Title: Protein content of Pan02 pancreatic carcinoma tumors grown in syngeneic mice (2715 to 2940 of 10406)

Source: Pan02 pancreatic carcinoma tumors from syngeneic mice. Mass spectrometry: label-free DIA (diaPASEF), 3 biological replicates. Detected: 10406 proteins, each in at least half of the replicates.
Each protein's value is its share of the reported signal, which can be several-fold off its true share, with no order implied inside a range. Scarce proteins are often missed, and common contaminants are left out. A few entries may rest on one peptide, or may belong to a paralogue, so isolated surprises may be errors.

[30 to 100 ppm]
{"gene name": "Abcb1b", "accession": "P06795", "name": "ATP-dependent translocase ABCB1"}
{"gene name": "Abcd1", "accession": "P48410", "name": "ATP-binding cassette sub-family D member 1"}
{"gene name": "Acap2", "accession": "Q6ZQK5", "name": "Arf-GAP with coiled-coil, ANK repeat and PH domain-containing protein 2"}
{"gene name": "Ada", "accession": "P03958", "name": "Adenosine deaminase"}
{"gene name": "Ado", "accession": "Q6PDY2", "name": "2-aminoethanethiol dioxygenase"}
{"gene name": "Agk", "accession": "Q9ESW4", "name": "Acylglycerol kinase, mitochondrial"}
{"gene name": "Ago1", "accession": "Q8CJG1", "name": "Protein argonaute-1"}
{"gene name": "Agpat3", "accession": "Q9D517", "name": "1-acyl-sn-glycerol-3-phosphate acyltransferase gamma"}
{"gene name": "Aldh3b1", "accession": "Q80VQ0", "name": "Aldehyde dehydrogenase family 3 member B1"}
{"gene name": "Alg8", "accession": "Q6P8H8", "name": "Dolichyl pyrophosphate Glc1Man9GlcNAc2 alpha-1,3-glucosyltransferase"}
{"gene name": "Alg9", "accession": "Q8VDI9", "name": "Alpha-1,2-mannosyltransferase ALG9"}
{"gene name": "Angptl2", "accession": "Q9R045", "name": "Angiopoietin-related protein 2"}
{"gene name": "Ank1", "accession": "Q02357", "name": "Ankyrin-1"}
{"gene name": "Antxr2", "accession": "Q6DFX2", "name": "Anthrax toxin receptor 2"}
{"gene name": "Ap1s2", "accession": "Q9DB50", "name": "AP-1 complex subunit sigma-2"}
{"gene name": "Arhgap45", "accession": "Q3TBD2", "name": "Rho GTPase-activating protein 45"}
{"gene name": "Atp6v1d", "accession": "P57746", "name": "V-type proton ATPase subunit D"}
{"gene name": "B4galnt1", "accession": "Q09200", "name": "Beta-1,4 N-acetylgalactosaminyltransferase 1"}
{"gene name": "Bag5", "accession": "Q8CI32", "name": "BAG family molecular chaperone regulator 5"}
{"gene name": "Basp1", "accession": "Q91XV3", "name": "Brain acid soluble protein 1"}
{"gene name": "Birc6", "accession": "O88738", "name": "Dual E2 ubiquitin-conjugating enzyme/E3 ubiquitin-protein ligase BIRC6"}
{"gene name": "Bola2", "accession": "Q8BGS2", "name": "BolA-like protein 2"}
{"gene name": "Bpnt1", "accession": "Q9Z0S1", "name": "3'(2'),5'-bisphosphate nucleotidase 1"}
{"gene name": "C1qtnf3", "accession": "Q9ES30", "name": "Complement C1q tumor necrosis factor-related protein 3"}
{"gene name": "C5", "accession": "P06684", "name": "Complement C5"}
{"gene name": "Carhsp1", "accession": "Q9CR86", "name": "Calcium-regulated heat stable protein 1"}
{"gene name": "Cbr4", "accession": "Q91VT4", "name": "3-oxoacyl-[acyl-carrier-protein] reductase"}
{"gene name": "Ccdc6", "accession": "D3YZP9", "name": "Coiled-coil domain-containing protein 6"}
{"gene name": "Ccdc93", "accession": "Q7TQK5", "name": "Coiled-coil domain-containing protein 93"}
{"gene name": "Cd38", "accession": "P56528", "name": "ADP-ribosyl cyclase/cyclic ADP-ribose hydrolase 1"}
{"gene name": "Cdc42bpb", "accession": "Q7TT50", "name": "Serine/threonine-protein kinase MRCK beta"}
{"gene name": "Cdc42ep1", "accession": "Q91W92", "name": "Cdc42 effector protein 1"}
{"gene name": "Celf1", "accession": "P28659", "name": "CUGBP Elav-like family member 1"}
{"gene name": "Cers5", "accession": "Q9D6K9", "name": "Ceramide synthase 5"}
{"gene name": "Chmp1a", "accession": "Q921W0", "name": "Charged multivesicular body protein 1a"}
{"gene name": "Chordc1", "accession": "Q9D1P4", "name": "Cysteine and histidine-rich domain-containing protein 1"}
{"gene name": "Cirbp", "accession": "P60824", "name": "Cold-inducible RNA-binding protein"}
{"gene name": "Commd5", "accession": "Q8R395", "name": "COMM domain-containing protein 5"}
{"gene name": "Coq9", "accession": "Q8K1Z0", "name": "Ubiquinone biosynthesis protein COQ9, mitochondrial"}
{"gene name": "Cpd", "accession": "O89001", "name": "Carboxypeptidase D"}
{"gene name": "Cpox", "accession": "P36552", "name": "Oxygen-dependent coproporphyrinogen-III oxidase, mitochondrial"}
{"gene name": "Cpxm1", "accession": "Q9Z100", "name": "Probable carboxypeptidase X1"}
{"gene name": "Ctnnbl1", "accession": "Q9CWL8", "name": "Beta-catenin-like protein 1"}
{"gene name": "Ctsg", "accession": "P28293", "name": "Cathepsin G"}
{"gene name": "Dctn3", "accession": "Q9Z0Y1", "name": "Dynactin subunit 3"}
{"gene name": "Dctn4", "accession": "Q8CBY8", "name": "Dynactin subunit 4"}
{"gene name": "Dcun1d1", "accession": "Q9QZ73", "name": "DCN1-like protein 1"}
{"gene name": "Ddx27", "accession": "Q921N6", "name": "Probable ATP-dependent RNA helicase DDX27"}
{"gene name": "Denr", "accession": "Q9CQJ6", "name": "Density-regulated protein"}
{"gene name": "Drp2", "accession": "Q05AA6", "name": "Dystrophin-related protein 2"}
{"gene name": "Eng", "accession": "Q63961", "name": "Endoglin"}
{"gene name": "Enoph1", "accession": "Q8BGB7", "name": "Enolase-phosphatase E1"}
{"gene name": "Epha7", "accession": "Q61772", "name": "Ephrin type-A receptor 7"}
{"gene name": "Epx", "accession": "P49290", "name": "Eosinophil peroxidase"}
{"gene name": "Ergic3", "accession": "Q9CQE7", "name": "Endoplasmic reticulum-Golgi intermediate compartment protein 3"}
{"gene name": "Exoc7", "accession": "O35250", "name": "Exocyst complex component 7"}
{"gene name": "Exosc4", "accession": "Q921I9", "name": "Exosome complex component RRP41"}
{"gene name": "Exosc9", "accession": "Q9JHI7", "name": "Exosome complex component RRP45"}
{"gene name": "Fadd", "accession": "Q61160", "name": "FAS-associated death domain protein"}
{"gene name": "Fam114a1", "accession": "Q9D281", "name": "Protein Noxp20"}
{"gene name": "Fam91a1", "accession": "Q3UVG3", "name": "Protein FAM91A1"}
{"gene name": "Fkbp11", "accession": "Q9D1M7", "name": "Peptidyl-prolyl cis-trans isomerase FKBP11"}
{"gene name": "Fkbp15", "accession": "Q6P9Q6", "name": "FK506-binding protein 15"}
{"gene name": "Fkbp8", "accession": "O35465", "name": "Peptidyl-prolyl cis-trans isomerase FKBP8"}
{"gene name": "Fndc3a", "accession": "Q8BX90", "name": "Fibronectin type-III domain-containing protein 3A"}
{"gene name": "Fndc3b", "accession": "Q6NWW9", "name": "Fibronectin type III domain-containing protein 3B"}
{"gene name": "Fnta", "accession": "Q61239", "name": "Protein farnesyltransferase/geranylgeranyltransferase type-1 subunit alpha"}
{"gene name": "Foxk1", "accession": "P42128", "name": "Forkhead box protein K1"}
{"gene name": "Frg1", "accession": "P97376", "name": "Protein FRG1"}
{"gene name": "Fzd1", "accession": "O70421", "name": "Frizzled-1"}
{"gene name": "Gak", "accession": "Q99KY4", "name": "Cyclin-G-associated kinase"}
{"gene name": "Galnt7", "accession": "Q80VA0", "name": "N-acetylgalactosaminyltransferase 7"}
{"gene name": "Gapvd1", "accession": "Q6PAR5", "name": "GTPase-activating protein and VPS9 domain-containing protein 1"}
{"gene name": "Gltp", "accession": "Q9JL62", "name": "Glycolipid transfer protein"}
{"gene name": "Gng2", "accession": "P63213", "name": "Guanine nucleotide-binding protein G(I)/G(S)/G(O) subunit gamma-2"}
{"gene name": "Gyg1", "accession": "Q9R062", "name": "Glycogenin-1"}
{"gene name": "Hmox1", "accession": "P14901", "name": "Heme oxygenase 1"}
{"gene name": "Icam1", "accession": "P13597", "name": "Intercellular adhesion molecule 1"}
{"gene name": "Ifit1", "accession": "Q64282", "name": "Antiviral innate immune response effector IFIT1"}
{"gene name": "Ifit3", "accession": "Q64345", "name": "Interferon-induced protein with tetratricopeptide repeats 3"}
{"gene name": "Imp4", "accession": "Q8VHZ7", "name": "U3 small nucleolar ribonucleoprotein protein IMP4"}
{"gene name": "Irf3", "accession": "P70671", "name": "Interferon regulatory factor 3"}
{"gene name": "Kdelr2", "accession": "Q9CQM2", "name": "ER lumen protein-retaining receptor 2"}
{"gene name": "Kif1c", "accession": "O35071", "name": "Kinesin-like protein KIF1C"}
{"gene name": "Kpna4", "accession": "O35343", "name": "Importin subunit alpha-3"}
{"gene name": "Lactb", "accession": "Q9EP89", "name": "Serine beta-lactamase-like protein LACTB, mitochondrial"}
{"gene name": "Lactb2", "accession": "Q99KR3", "name": "Endoribonuclease LACTB2"}
{"gene name": "Lamtor2", "accession": "Q9JHS3", "name": "Ragulator complex protein LAMTOR2"}
{"gene name": "Lamtor5", "accession": "Q9D1L9", "name": "Ragulator complex protein LAMTOR5"}
{"gene name": "Lgals8", "accession": "Q9JL15", "name": "Galectin-8"}
{"gene name": "Lin7c", "accession": "O88952", "name": "Protein lin-7 homolog C"}
{"gene name": "Lrrc57", "accession": "Q9D1G5", "name": "Leucine-rich repeat-containing protein 57"}
{"gene name": "Ltbp1", "accession": "Q8CG19", "name": "Latent-transforming growth factor beta-binding protein 1"}
{"gene name": "Maged1", "accession": "Q9QYH6", "name": "Melanoma-associated antigen D1"}
{"gene name": "Man2b2", "accession": "O54782", "name": "Epididymis-specific alpha-mannosidase"}
{"gene name": "Man2c1", "accession": "Q91W89", "name": "Alpha-mannosidase 2C1"}
{"gene name": "Manba", "accession": "Q8K2I4", "name": "Beta-mannosidase"}
{"gene name": "Map3k20", "accession": "Q9ESL4", "name": "Mitogen-activated protein kinase kinase kinase 20"}
{"gene name": "Mapk10", "accession": "Q61831", "name": "Mitogen-activated protein kinase 10"}
{"gene name": "Mccc2", "accession": "Q3ULD5", "name": "Methylcrotonoyl-CoA carboxylase beta chain, mitochondrial"}
{"gene name": "Mcpt4", "accession": "P21812", "name": "Mast cell protease 4"}
{"gene name": "Me3", "accession": "Q8BMF3", "name": "NADP-dependent malic enzyme, mitochondrial"}
{"gene name": "Memo1", "accession": "Q91VH6", "name": "Protein MEMO1"}
{"gene name": "Mfge8", "accession": "P21956", "name": "Lactadherin"}
{"gene name": "Mgat1", "accession": "P27808", "name": "Alpha-1,3-mannosyl-glycoprotein 2-beta-N-acetylglucosaminyltransferase"}
{"gene name": "Mndal", "accession": "D0QMC3", "name": "Myeloid cell nuclear differentiation antigen-like protein"}
{"gene name": "Mreg", "accession": "Q6NVG5", "name": "Melanoregulin"}
{"gene name": "Mrpl23", "accession": "O35972", "name": "Large ribosomal subunit protein uL23m"}
{"gene name": "Mrpl47", "accession": "Q8K2Y7", "name": "Large ribosomal subunit protein uL29m"}
{"gene name": "Mrpl50", "accession": "Q8VDT9", "name": "Large ribosomal subunit protein mL50"}
{"gene name": "Mrps15", "accession": "Q9DC71", "name": "Small ribosomal subunit protein uS15m"}
{"gene name": "Mrps22", "accession": "Q9CXW2", "name": "Small ribosomal subunit protein mS22"}
{"gene name": "Mrps23", "accession": "Q8VE22", "name": "Small ribosomal subunit protein mS23"}
{"gene name": "Mtor", "accession": "Q9JLN9", "name": "Serine/threonine-protein kinase mTOR"}
{"gene name": "Myl9", "accession": "Q9CQ19", "name": "Myosin regulatory light polypeptide 9"}
{"gene name": "Myo1f", "accession": "P70248", "name": "Unconventional myosin-If"}
{"gene name": "Myo7a", "accession": "P97479", "name": "Unconventional myosin-VIIa"}
{"gene name": "Myo9a", "accession": "Q8C170", "name": "Unconventional myosin-IXa"}
{"gene name": "Nhej1", "accession": "Q3KNJ2", "name": "Non-homologous end-joining factor 1"}
{"gene name": "Nhp2", "accession": "Q9CRB2", "name": "H/ACA ribonucleoprotein complex subunit 2"}
{"gene name": "Nifk", "accession": "Q91VE6", "name": "MKI67 FHA domain-interacting nucleolar phosphoprotein"}
{"gene name": "Nme3", "accession": "Q9WV85", "name": "Nucleoside diphosphate kinase 3"}
{"gene name": "Nolc1", "accession": "E9Q5C9", "name": "Nucleolar and coiled-body phosphoprotein 1"}
{"gene name": "Nubp1", "accession": "Q9R060", "name": "Cytosolic Fe-S cluster assembly factor NUBP1"}
{"gene name": "Nudt16l1", "accession": "Q8VHN8", "name": "Tudor-interacting repair regulator protein"}
{"gene name": "Nup133", "accession": "Q8R0G9", "name": "Nuclear pore complex protein Nup133"}
{"gene name": "Nup188", "accession": "Q6ZQH8", "name": "Nucleoporin NUP188"}
{"gene name": "Nup37", "accession": "Q9CWU9", "name": "Nucleoporin Nup37"}
{"gene name": "Nup50", "accession": "Q9JIH2", "name": "Nuclear pore complex protein Nup50"}
{"gene name": "Oasl2", "accession": "Q9Z2F2", "name": "2'-5'-oligoadenylate synthase-like protein 2"}
{"gene name": "Ogfod3", "accession": "Q9D136", "name": "2-oxoglutarate and iron-dependent oxygenase domain-containing protein 3"}
{"gene name": "Os9", "accession": "Q8K2C7", "name": "Protein OS-9"}
{"gene name": "Osbpl11", "accession": "Q8CI95", "name": "Oxysterol-binding protein-related protein 11"}
{"gene name": "Osgep", "accession": "Q8BWU5", "name": "tRNA N6-adenosine threonylcarbamoyltransferase"}
{"gene name": "Otulin", "accession": "Q3UCV8", "name": "Ubiquitin thioesterase otulin"}
{"gene name": "Oxr1", "accession": "Q4KMM3", "name": "Oxidation resistance protein 1"}
{"gene name": "Pacs1", "accession": "Q8K212", "name": "Phosphofurin acidic cluster sorting protein 1"}
{"gene name": "Pbrm1", "accession": "Q8BSQ9", "name": "Protein polybromo-1"}
{"gene name": "Pdk1", "accession": "Q8BFP9", "name": "[Pyruvate dehydrogenase (acetyl-transferring)] kinase isozyme 1, mitochondrial"}
{"gene name": "Pef1", "accession": "Q8BFY6", "name": "Peflin"}
{"gene name": "Pgam5", "accession": "Q8BX10", "name": "Serine/threonine-protein phosphatase PGAM5, mitochondrial"}
{"gene name": "Pigt", "accession": "Q8BXQ2", "name": "GPI-anchor transamidase component PIGT"}
{"gene name": "Pla2g7", "accession": "Q60963", "name": "Platelet-activating factor acetylhydrolase"}
{"gene name": "Poglut2", "accession": "Q9JHP7", "name": "Protein O-glucosyltransferase 2"}
{"gene name": "Porcn", "accession": "Q9JJJ7", "name": "Protein-serine O-palmitoleoyltransferase porcupine"}
{"gene name": "Ppip5k2", "accession": "Q6ZQB6", "name": "Inositol hexakisphosphate and diphosphoinositol-pentakisphosphate kinase 2"}
{"gene name": "Ppp1r12a", "accession": "Q9DBR7", "name": "Protein phosphatase 1 regulatory subunit 12A"}
{"gene name": "Ppp2r5a", "accession": "Q6PD03", "name": "Serine/threonine-protein phosphatase 2A 56 kDa regulatory subunit alpha isoform"}
{"gene name": "Ppp6r3", "accession": "Q922D4", "name": "Serine/threonine-protein phosphatase 6 regulatory subunit 3"}
{"gene name": "Psip1", "accession": "Q99JF8", "name": "PC4 and SFRS1-interacting protein"}
{"gene name": "Psmg1", "accession": "Q9JK23", "name": "Proteasome assembly chaperone 1"}
{"gene name": "Pten", "accession": "O08586", "name": "Phosphatidylinositol 3,4,5-trisphosphate 3-phosphatase and dual-specificity protein phosphatase PTEN"}
{"gene name": "Pum1", "accession": "Q80U78", "name": "Pumilio homolog 1"}
{"gene name": "Rab35", "accession": "Q6PHN9", "name": "Ras-related protein Rab-35"}
{"gene name": "Rab3gap1", "accession": "Q80UJ7", "name": "Rab3 GTPase-activating protein catalytic subunit"}
{"gene name": "Rab3gap2", "accession": "Q8BMG7", "name": "Rab3 GTPase-activating protein non-catalytic subunit"}
{"gene name": "Rabep2", "accession": "Q91WG2", "name": "Rab GTPase-binding effector protein 2"}
{"gene name": "Rabgap1l", "accession": "A6H6A9", "name": "Rab GTPase-activating protein 1-like"}
{"gene name": "Rad50", "accession": "P70388", "name": "DNA repair protein RAD50"}
{"gene name": "Ralgapa1", "accession": "Q6GYP7", "name": "Ral GTPase-activating protein subunit alpha-1"}
{"gene name": "Ranbp9", "accession": "P69566", "name": "Ran-binding protein 9"}
{"gene name": "Rbm15", "accession": "Q0VBL3", "name": "RNA-binding protein 15"}
{"gene name": "Rbm22", "accession": "Q8BHS3", "name": "Pre-mRNA-splicing factor RBM22"}
{"gene name": "Rbm26", "accession": "Q6NZN0", "name": "RNA-binding protein 26"}
{"gene name": "Rbm4", "accession": "Q8C7Q4", "name": "RNA-binding protein 4"}
{"gene name": "Rgs10", "accession": "Q9CQE5", "name": "Regulator of G-protein signaling 10"}
{"gene name": "Rhob", "accession": "P62746", "name": "Rho-related GTP-binding protein RhoB"}
{"gene name": "Ric8a", "accession": "Q3TIR3", "name": "Chaperone Ric-8A"}
{"gene name": "Ring1", "accession": "O35730", "name": "E3 ubiquitin-protein ligase RING1"}
{"gene name": "Rps29", "accession": "P62274", "name": "Small ribosomal subunit protein uS14"}
{"gene name": "Rps6ka4", "accession": "Q9Z2B9", "name": "Ribosomal protein S6 kinase alpha-4"}
{"gene name": "Sco2", "accession": "Q8VCL2", "name": "Protein SCO2 homolog, mitochondrial"}
{"gene name": "Selenom", "accession": "Q8VHC3", "name": "Selenoprotein M"}
{"gene name": "Serhl", "accession": "Q9EPB5", "name": "Serine hydrolase-like protein"}
{"gene name": "Serpinb11", "accession": "Q9CQV3", "name": "Serpin B11"}
{"gene name": "Setd3", "accession": "Q91WC0", "name": "Actin-histidine N-methyltransferase"}
{"gene name": "Sh2d3c", "accession": "Q9QZS8", "name": "SH2 domain-containing protein 3C"}
{"gene name": "Sh3glb2", "accession": "Q8R3V5", "name": "Endophilin-B2"}
{"gene name": "Sirt2", "accession": "Q8VDQ8", "name": "NAD-dependent protein deacetylase sirtuin-2"}
{"gene name": "Slc12a4", "accession": "Q9JIS8", "name": "Solute carrier family 12 member 4"}
{"gene name": "Slc25a10", "accession": "Q9QZD8", "name": "Mitochondrial dicarboxylate carrier"}
{"gene name": "Slc25a22", "accession": "Q9D6M3", "name": "Mitochondrial glutamate carrier 1"}
{"gene name": "Slc44a1", "accession": "Q6X893", "name": "Choline transporter-like protein 1"}
{"gene name": "Slirp", "accession": "Q9D8T7", "name": "SRA stem-loop-interacting RNA-binding protein, mitochondrial"}
{"gene name": "Smarce1", "accession": "O54941", "name": "SWI/SNF-related matrix-associated actin-dependent regulator of chromatin subfamily E member 1"}
{"gene name": "Smcr8", "accession": "Q3UMB5", "name": "Guanine nucleotide exchange protein SMCR8"}
{"gene name": "Snx27", "accession": "Q3UHD6", "name": "Sorting nexin-27"}
{"gene name": "Sod3", "accession": "O09164", "name": "Extracellular superoxide dismutase [Cu-Zn]"}
{"gene name": "Spon1", "accession": "Q8VCC9", "name": "Spondin-1"}
{"gene name": "Srgap2", "accession": "Q91Z67", "name": "SLIT-ROBO Rho GTPase-activating protein 2"}
{"gene name": "Stag1", "accession": "Q9D3E6", "name": "Cohesin subunit SA-1"}
{"gene name": "Stau1", "accession": "Q9Z108", "name": "Double-stranded RNA-binding protein Staufen homolog 1"}
{"gene name": "Strip1", "accession": "Q8C079", "name": "Striatin-interacting protein 1"}
{"gene name": "Stx5", "accession": "Q8K1E0", "name": "Syntaxin-5"}
{"gene name": "Sumo1", "accession": "P63166", "name": "Small ubiquitin-related modifier 1"}
{"gene name": "Sumo3", "accession": "Q9Z172", "name": "Small ubiquitin-related modifier 3"}
{"gene name": "Tbc1d9b", "accession": "Q5SVR0", "name": "TBC1 domain family member 9B"}
{"gene name": "Tbl3", "accession": "Q8C4J7", "name": "Transducin beta-like protein 3"}
{"gene name": "Tbxas1", "accession": "P36423", "name": "Thromboxane-A synthase"}
{"gene name": "Tekt4", "accession": "Q149S1", "name": "Tektin-4"}
{"gene name": "Tgfbr1", "accession": "Q64729", "name": "TGF-beta receptor type-1"}
{"gene name": "Thoc5", "accession": "Q8BKT7", "name": "THO complex subunit 5 homolog"}
{"gene name": "Timm23", "accession": "Q9WTQ8", "name": "Mitochondrial import inner membrane translocase subunit Tim23"}
{"gene name": "Timm8b", "accession": "P62077", "name": "Mitochondrial import inner membrane translocase subunit Tim8 B"}
{"gene name": "Tinagl1", "accession": "Q99JR5", "name": "Tubulointerstitial nephritis antigen-like"}
{"gene name": "Tnks1bp1", "accession": "P58871", "name": "182 kDa tankyrase-1-binding protein"}
{"gene name": "Tnnt3", "accession": "Q9QZ47", "name": "Troponin T, fast skeletal muscle"}
{"gene name": "Tomm22", "accession": "Q9CPQ3", "name": "Mitochondrial import receptor subunit TOM22 homolog"}
{"gene name": "Tomm6", "accession": "Q9CQN3", "name": "Mitochondrial import receptor subunit TOM6 homolog"}
{"gene name": "Tpsb2", "accession": "P21845", "name": "Tryptase beta-2"}
{"gene name": "Trappc4", "accession": "Q9ES56", "name": "Trafficking protein particle complex subunit 4"}
{"gene name": "Tsg101", "accession": "Q61187", "name": "Tumor susceptibility gene 101 protein"}
{"gene name": "Tspan31", "accession": "Q9CQ88", "name": "Tetraspanin-31"}
{"gene name": "Ttc1", "accession": "Q91Z38", "name": "Tetratricopeptide repeat protein 1"}
{"gene name": "Tubb1", "accession": "A2AQ07", "name": "Tubulin beta-1 chain"}
{"gene name": "Ube4b", "accession": "Q9ES00", "name": "Ubiquitin conjugation factor E4 B"}
{"gene name": "Ubfd1", "accession": "Q78JW9", "name": "Ubiquitin domain-containing protein UBFD1"}
{"gene name": "Ublcp1", "accession": "Q8BGR9", "name": "Ubiquitin-like domain-containing CTD phosphatase 1"}
{"gene name": "Ubtf", "accession": "P25976", "name": "Nucleolar transcription factor 1"}
{"gene name": "Urod", "accession": "P70697", "name": "Uroporphyrinogen decarboxylase"}
{"gene name": "Vps11", "accession": "Q91W86", "name": "Vacuolar protein sorting-associated protein 11 homolog"}
{"gene name": "Vps35l", "accession": "Q8BWQ6", "name": "VPS35 endosomal protein-sorting factor-like"}
{"gene name": "Vps51", "accession": "Q3UVL4", "name": "Vacuolar protein sorting-associated protein 51 homolog"}
{"gene name": "Wdr6", "accession": "Q99ME2", "name": "tRNA (34-2'-O)-methyltransferase regulator WDR6"}
{"gene name": "Xab2", "accession": "Q9DCD2", "name": "Pre-mRNA-splicing factor SYF1"}
{"gene name": "Zfr", "accession": "O88532", "name": "Zinc finger RNA-binding protein"}